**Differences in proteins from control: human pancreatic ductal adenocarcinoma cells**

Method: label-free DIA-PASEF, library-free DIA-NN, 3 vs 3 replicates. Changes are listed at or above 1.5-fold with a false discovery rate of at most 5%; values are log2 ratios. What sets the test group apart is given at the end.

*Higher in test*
gene	log2 ratio
PTGDS	+2.5
TSPO	+2.4
PAQR7	+2.2
RTN3	+2.0
TRAFD1	+1.9
H3C1/H3-3A/H3-4/…	+1.7
FAM107B	+1.6
CEBPD	+1.6
FTL	+1.6
SH3BP5L	+1.5
C1S	+1.5
CREG1	+1.5
ABCA7	+1.3
UBA7	+1.3
APOL2	+1.3
ATP9A	+1.2
SULT1A1	+1.2
ANK1/ANK2	+1.2
BCAM	+1.2
CDA	+1.2
THBS3	+1.2
MKNK2	+1.2
CEBPB	+1.2
MSL3	+1.1
CAT	+1.1
CDKN1B	+1.1
PRPS1L1/PRPS1	+1.1
PIK3R3	+1.1
CD46	+1.1
BDH2	+1.1
PHYH	+1.0
IFI30	+1.0
HMOX1	+1.0
PSMB10	+1.0
CCDC144BP	+1.0
GPR39	+1.0
LIMA1	+1.0
CRIM1	+1.0
TLE3	+1.0
FOXP1	+1.0
ULK1	+1.0
PLBD1	+1.0
MUC1	+1.0
TLCD2	+1.0
SAT2	+1.0
SOD2	+1.0
P2RX4	+0.9
MVP	+0.9
TAPBP	+0.9
H3-7	+0.9
IRF9	+0.9
TLE1/TLE2/TLE3	+0.9
DHRS4	+0.9
PARP9	+0.9
PSG9	+0.9
ATP5F1E/ATP5F1EP2	+0.9
MANBA	+0.9
H2AC4/H2AC20/H2AC18/…	+0.9
PPT2	+0.9
ISG20	+0.9
D2HGDH	+0.9
GM2A	+0.9
SFN	+0.9
COL18A1	+0.9
CLU	+0.8
SLFN5	+0.8
PARP14	+0.8
FGF2	+0.8
ABAT	+0.8
LPCAT3	+0.8
SLC17A5	+0.8
DDX60	+0.8
CTH	+0.8
GDPD1	+0.8
ABCC2	+0.8
ANKRD13A	+0.8
PSMB9	+0.8
CTSD	+0.8
KCNMA1	+0.8
TMA7	+0.7
FMC1	+0.7
COL5A2	+0.7
PRAF2	+0.7
SYNJ2BP	+0.7
LRRC8D	+0.7
GBP2	+0.7
DTX3L	+0.7
CNTNAP1	+0.7
IQCA1	+0.7
ZDHHC6	+0.7
ERF	+0.7
IFIT1	+0.7
WARS1	+0.7
ECH1	+0.7
SIDT2	+0.7
ST6GALNAC4	+0.7
PSAP	+0.7
CNPY4	+0.7
PLD3	+0.7
PKP3	+0.7
PIR	+0.7
ALDH5A1	+0.7
EPHX2	+0.6
LAMTOR5	+0.6
GGT3P/GGT1	+0.6
DNAJB4	+0.6
ALDH4A1	+0.6
PLEKHA4	+0.6
GBP1	+0.6
MINDY1	+0.6
SCPEP1	+0.6
NDUFA6	+0.6
DEGS1	+0.6
ERAP2	+0.6
ATF7	+0.6
ETFDH	+0.6
UBE2L6	+0.6
G6PC3	+0.6
GPRC5B	+0.6
GAA	+0.6
TWSG1	+0.6
SLC30A1	+0.6
MYPN	+0.6
CLYBL	+0.6
FRMD8	+0.6
SGCZ	+0.6
GPC1	+0.6
TRIM16	+0.6
NR3C1	+0.6
MCL1	+0.6

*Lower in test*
gene	log2 ratio
SPRY4	-2.5
CALB2	-2.3
TNFRSF6B	-2.1
PLAU	-2.1
CDCP1	-1.7
LSM7	-1.6
TIMP1	-1.5
SLC20A1	-1.5
EPHA2	-1.5
MLPH	-1.4
RAB27B	-1.3
STMN3	-1.2
MRPS24	-1.2
SPRED2	-1.2
NHSL1	-1.2
IVNS1ABP	-1.2
NT5E	-1.2
GMNN	-1.2
CTNNB1	-1.1
THEMIS2	-1.1
BIRC5	-1.1
F2R	-1.1
HELLS	-1.1
ORC6	-1.1
SRGN	-1.0
SLC16A2	-1.0
ERRFI1	-1.0
PIMREG	-1.0
KIF2C	-1.0
SLCO4A1	-1.0
SPRY2	-1.0
PTGES	-1.0
MAP2K5	-1.0
PTTG1/PTTG2	-1.0
MT1A	-1.0
KRT19	-1.0
CCNB1	-0.9
SKA1	-0.9
ERCC6	-0.9
PSRC1	-0.9
ECT2	-0.9
SLC4A7	-0.9
C9orf40	-0.9
SERINC1	-0.9
SMTN	-0.9
UAP1	-0.9
IRF2BP2/IRF2BP1/IRF2BPL	-0.9
UBE2C	-0.8
UHRF1	-0.8
KIF22	-0.8
TYMS	-0.8
TSPAN1	-0.8
RRM2	-0.8
TACC3	-0.8
UBE2T	-0.8
MT-ND1	-0.8
COX19	-0.8
SAP30L	-0.8
CD9	-0.8
SHC1	-0.8
HES1	-0.8
RAP2B	-0.8
WDR76	-0.8
AURKB	-0.8
TK1	-0.8
CHAF1A	-0.8
SKI	-0.8
NUSAP1	-0.8
KLHL36	-0.8
SLC38A2	-0.8
ASF1B	-0.8
CKS1B	-0.8
CYB5B	-0.8
SLBP	-0.8
DNMBP	-0.8
BIN3	-0.7
MIS18A	-0.7
GINS2	-0.7
TTK	-0.7
PTPN12	-0.7
NFKB2	-0.7
RCE1	-0.7
FIGNL1	-0.7
LPXN	-0.7
MAD2L1	-0.7
CARD16	-0.7
HMGA1	-0.7
RILPL1	-0.7
SIRT6	-0.7
PRNP	-0.7
HSP90AA5P	-0.7
PNP	-0.7
TGM2	-0.7
UBE2S	-0.7
CTSL	-0.7
PLK1	-0.7
PHLDA1	-0.7
DDT	-0.7
INCENP	-0.7
ENG	-0.7
NCAPD3	-0.7
HJURP	-0.7
KIFC1	-0.7
POLA2	-0.7
CDCA8	-0.7
DLGAP5	-0.7
GRPEL2	-0.7
ADIRF	-0.7
HPCAL1/HPCA	-0.7
HMMR	-0.7
GARRE1	-0.7
CUEDC2	-0.7
PPP1R9B	-0.7
GINS1	-0.6
CKAP2	-0.6
KIF11	-0.6
FANCI	-0.6
GPX1	-0.6
PRIM2	-0.6
PBK	-0.6
CENPF	-0.6
CENPH	-0.6
WDHD1	-0.6
COX6C	-0.6
PRC1	-0.6
YWHAQ/YWHAB/SFN/…	-0.6
NTHL1	-0.6
TMEM87B	-0.6
TFPI	-0.6
TRAF1	-0.6
PDLIM7	-0.6
MARCKS	-0.6
SLC5A6	-0.6
SEC14L2	-0.6
ATAD2	-0.6
ASNS	-0.6
FOXJ3	-0.6
TPX2	-0.6

The two groups: sotorasib (3 days) vs DMSO. Human pancreatic ductal adenocarcinoma cells were treated with the KRAS G12C inhibitor sotorasib or DMSO vehicle for 3 days. Sotorasib traps mutant KRAS in its GDP-bound inactive state and shuts down downstream MAPK signalling.

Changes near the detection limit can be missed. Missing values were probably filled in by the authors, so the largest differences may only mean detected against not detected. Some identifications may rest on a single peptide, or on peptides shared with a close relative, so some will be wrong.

Several direct MAPK pathway feedback targets fall, including SPRY4, SPRED2 and ERRFI1, along with EPHA2, PLAU and CDCP1. Proliferation proteins such as BIRC5, GMNN, ORC6 and HELLS are also lower, and CDKN1B is higher, consistent with slowed cell cycling.